# LOC100805555 – Mitochondrial Rho GTPase, Glycine max

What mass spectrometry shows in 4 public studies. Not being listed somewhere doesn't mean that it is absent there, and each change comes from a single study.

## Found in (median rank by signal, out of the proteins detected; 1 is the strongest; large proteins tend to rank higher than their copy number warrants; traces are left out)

• root [no. 630 of 5500 (1 study)]
• tofu [no. 780 of 1300 (1 study)]
• radicle [no. 1400 of 3100 (1 study)]
• alternative protein food [no. 1600 of 4300 (1 study)]